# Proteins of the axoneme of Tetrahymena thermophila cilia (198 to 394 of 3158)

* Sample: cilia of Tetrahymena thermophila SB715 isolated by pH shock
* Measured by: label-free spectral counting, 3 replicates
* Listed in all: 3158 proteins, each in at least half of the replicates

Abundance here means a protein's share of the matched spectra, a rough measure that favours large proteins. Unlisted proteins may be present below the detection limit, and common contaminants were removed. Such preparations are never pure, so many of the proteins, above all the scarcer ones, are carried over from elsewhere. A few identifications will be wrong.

TTHERM_00455540 (Adenylate kinase nucleobase-containing compound metabolic process): 0.093%; ODAD3-2: 0.093%; CCDC63/114-1: 0.093%; GCN1�: 0.092%; RPS15: 0.092%; TTHERM_01345770 (Uncharacterized protein): 0.092%; TTHERM_00729250 (NAD-dependent aldehyde dehydrogenase family protein): 0.092%; RRS1: 0.092%; TTHERM_000439109 (Scp-like extracellular protein, putative): 0.091%; TTHERM_00128280 (Uncharacterized protein): 0.091%; IFT52: 0.091%; RPL17: 0.091%; RPS17: 0.091%; TTHERM_00189460 (Dual-specificity kinase domain protein): 0.091%; TTHERM_00022810 (Phosphoenolpyruvate phosphomutase (EC 5.4.2.9)): 0.09%; CCT6: 0.09%; PGI1: 0.09%; SPAG16: 0.09%; TTHERM_00625950 (Dynein regulatory complex protein 9): 0.089%; DNAJ-1: 0.089%; RPL9: 0.089%; SARS: 0.089%; EFhand-5: 0.089%; TTHERM_00565590 (Ptype ATPase, putative): 0.089%; TWI2: 0.089%; TTHERM_00300410 (Obg-like ATPase 1): 0.089%; LRS1: 0.089%; IFT140: 0.089%; RPS0: 0.088%; TTHERM_00433410 (Uncharacterized protein): 0.088%.
RPL12: 0.088%; RPS13: 0.088%; BBC82: 0.088%; RPL2: 0.088%; CCDC65: 0.088%; TPA2: 0.087%; PDA1: 0.087%; PSMC2: 0.087%; TTHERM_00137990 (Oxidoreductase, putative): 0.087%; TTHERM_00534080 (Alpha-1,4 glucan phosphorylase (EC 2.4.1.1)" carbohydrate metabolic process): 0.087%; TTHERM_00421060 (Transmembrane protein, putative): 0.087%; DYH10: 0.087%; TTHERM_00123750 (PH domain protein): 0.086%; TTHERM_00194260 (NADH-ubiquinone oxidoreductase 75 kDa subunit ATP synthesis coupled electron transport): 0.085%; NARS: 0.085%; CCCP1: 0.085%; ARP4: 0.085%; NOPP52: 0.085%; PMPCB: 0.085%; CCT5: 0.084%; RRM59: 0.084%; TTHERM_00715730 (Calpain family cysteine protease): 0.084%; RPL6: 0.084%; DRH1: 0.083%; TTHERM_00474970 (60S acidic ribosomal protein cytoplasmic translational elongation): 0.083%; TTHERM_000584709 (Kinase domain protein): 0.083%; MYCBPAP-PGK: 0.083%; TTHERM_00856520 (Cullin family protein ubiquitin-dependent protein catabolic process): 0.082%; TTNB: 0.082%; IFT121: 0.082%.
TTHERM_00530270 (ASH domain-containing protein): 0.081%; DIC5: 0.081%; TTHERM_00382380 (AMP-binding enzyme family protein): 0.08%; CHDC2-2: 0.08%; VMA6: 0.08%; TTHERM_00299840 (Methylmalonate-semialdehyde dehydrogenase (CoA acylating) (EC 1.2.1.27)): 0.08%; IFT70: 0.08%; TTHERM_00853120 (Transmembrane protein, putative): 0.079%; EIF4A: 0.079%; DYH1: 0.079%; TTHERM_00059330 (AAA domain protein): 0.079%; RPL7-2: 0.079%; AK2-2: 0.079%; CAT1: 0.078%; TTHERM_00311970 (Uncharacterized protein): 0.078%; TTHERM_00370820 (Uncharacterized protein): 0.078%; RPL22: 0.078%; TTHERM_00622710 (Pyridine nucleotide-disulfide oxidoreductase): 0.077%; TTHERM_00558040 (Nucleolar protein 5a ribosome biogenesis): 0.077%; CFAP57C (Cilia- and flagella-associated protein 57 C): 0.077%; TTHERM_00049140 (EF-hand protein): 0.077%; CCT7: 0.077%; TTHERM_00140960 (Uncharacterized protein): 0.076%; TTHERM_00475080 (Peptidase M1 family aminopeptidase): 0.076%; TTHERM_00052420 (Asparagine synthase (glutamine-hydrolyzing) (EC 6.3.5.4) asparagine biosynthetic process): 0.076%; MRS1: 0.076%; TTHERM_00160810 (FAD/FMN-binding family oxidoreductase): 0.076%; LSC1: 0.075%; TTHERM_00492840 (EF hand protein): 0.075%; RPL16: 0.075%.
RSPH4A/6A-3: 0.075%; FAP143: 0.075%; TTHERM_00037080 (Transmembrane protein, putative): 0.075%; ENO1: 0.075%; TTHERM_000474969 (Phosphopyruvate hydratase (EC 4.2.1.11) glycolytic process): 0.075%; BBC52: 0.074%; TTHERM_000088159 (Serine/threonine protein phosphatase 2A): 0.074%; DRC10: 0.074%; TTHERM_00378690 (M20/M25/M40 family peptidase): 0.074%; TTHERM_00220990 (Serine/Threonine kinase domain protein): 0.074%; TTHERM_00770670 (ATP adenylyltransferase C-terminal domain-containing protein): 0.074%; RPL11: 0.074%; TTHERM_00469080 (Uncharacterized protein): 0.074%; RSPH14: 0.074%; TTHERM_00242510 (ODAD1 central coiled coil region domain-containing protein): 0.074%; RPS7: 0.073%; TTHERM_00218790 (H(+)-exporting diphosphatase (EC 7.1.3.1)): 0.073%; FARSB: 0.073%; RPS18: 0.073%; RSPH3-2: 0.073%; NPEPL1/LAP3: 0.073%; CAPN-2: 0.073%; TTHERM_00263290 (SF-assemblin/beta giardin family protein): 0.073%; TTHERM_00318570 (Citrate synthase): 0.073%; CCT8: 0.072%; TTHERM_00151670 (Zinc-binding dehydrogenase family oxidoreductase): 0.072%; TTHERM_00193640 (Oxoglutarate dehydrogenase (succinyl-transferring) (EC 1.2.4.2) tricarboxylic acid cycle): 0.072%; UBA14: 0.072%; TTHERM_00813040 (PCI-domain protein): 0.072%; EEF1family: 0.072%.
PGrepeat-2: 0.072%; PRKG1: 0.072%; ANP32: 0.072%; ODAP: 0.072%; TTHERM_00938790 (Transport system kinase): 0.071%; TTHERM_00540130 (Uncharacterized protein): 0.071%; RVB1: 0.071%; RPL35A: 0.071%; TTHERM_01156780 (Probable UDP-N-acetylglucosamine--peptide N-acetylglucosaminyltransferase SPINDLY gibberellic acid mediated signaling pathway): 0.071%; NAT1: 0.07%; EARS: 0.07%; TTHERM_000442899 (Kinase domain protein): 0.07%; TTHERM_00268070 (Oxoglutarate dehydrogenase (succinyl-transferring) (EC 1.2.4.2) tricarboxylic acid cycle): 0.07%; MFE1: 0.07%; TTHERM_000441959 (Sperm-tail PG-rich repeat protein): 0.07%; PSMC5: 0.07%; IFT88: 0.07%; TTHERM_00441950 (Sperm-tail PG-rich repeat protein): 0.07%; TKT1: 0.069%; RSP8-1: 0.069%; TTHERM_00895820 (Uncharacterized protein): 0.069%; CCT4: 0.069%; TTHERM_00519810 (Inositol-3-phosphate synthase (EC 5.5.1.4) inositol biosynthetic process): 0.069%; TTHERM_00530750 (Acetyltransferase component of pyruvate dehydrogenase complex (EC 2.3.1.12) pyruvate metabolic process): 0.069%; KIF6: 0.068%; TTHERM_00391300 (Chaperone protein DnaJ protein folding): 0.068%; RPL23A: 0.068%; BBC57: 0.068%; DLC82: 0.068%; TTHERM_01528510 (Uncharacterized protein): 0.068%.
RPS11: 0.068%; TTHERM_00011780 (WD domain, G-beta repeat protein): 0.067%; RPS10: 0.067%; TMpeptidaseA1: 0.067%; MRNO29: 0.067%; TTHERM_00703450 (Transport system kinase): 0.067%; CFAP221-2: 0.067%; TTHERM_00442140 (Uncharacterized protein): 0.067%; GRT1: 0.067%; CFAP47-1: 0.067%; TTHERM_00101130 (Deleted in lung and esophageal cancer protein 1 Ig-like domain-containing protein): 0.067%; TTHERM_00047680 (Tetratricopeptide repeat protein): 0.067%; TTHERM_00627000 (SIT4 phosphatase-associated protein regulation of phosphoprotein phosphatase activity): 0.066%; TTHERM_00647400 (Hect domain RCC1-like protein): 0.066%; RPS16: 0.066%; RPT5: 0.066%; TTHERM_00313520 (Armadillo/beta-catenin repeat protein): 0.066%; TTHERM_00070880 (Uncharacterized protein): 0.066%; TTHERM_00641119 (RIB43A protein): 0.066%; TTHERM_00459310 (Universal stress family protein): 0.066%; TTN1: 0.066%; MRNC39: 0.066%; TTHERM_00486810 (Inosine-5'-monophosphate dehydrogenase): 0.066%; RPL18-3: 0.066%; RPS9: 0.066%; RPL20: 0.065%; TTHERM_00051840 (Uncharacterized protein): 0.065%; TTHERM_00136440 (Transcription factor apfi protein, putative): 0.065%; PDI1: 0.065%; RIB43A: 0.065%.
TTHERM_00050590 (Nucleolar protein ribosome biogenesis): 0.065%; TTHERM_01106200 (Tetratricopeptide repeat protein): 0.065%; TTHERM_00773690 (Adenylosuccinate synthetase (AMPSase) (AdSS) (EC 6.3.4.4) (IMP--aspartate ligase) 'de novo' AMP biosynthetic process): 0.065%; HARS: 0.065%; ICL1: 0.065%; TTHERM_00147510 (3-oxoacid CoA-transferase (EC 2.8.3.5)): 0.065%; TTHERM_00383600 (Uncharacterized protein): 0.065%; TTHERM_00059340 (Protein phosphatase 2c): 0.065%; TTHERM_00185930 (Uncharacterized protein): 0.065%; TTHERM_00445980 (Metallopeptidase family M24 protein): 0.065%; TTHERM_01220370 (Kinase domain protein): 0.065%; MRNN09: 0.064%; IFT80: 0.064%; TTHERM_00047080 (Succinate dehydrogenase [ubiquinone] flavoprotein subunit, mitochondrial (EC 1.3.5.1)" electron transport chain): 0.064%; TTHERM_000268328 (Peptidase c14 caspase catalytic subunit p20): 0.064%; RPS25: 0.064%; RPL31: 0.064%.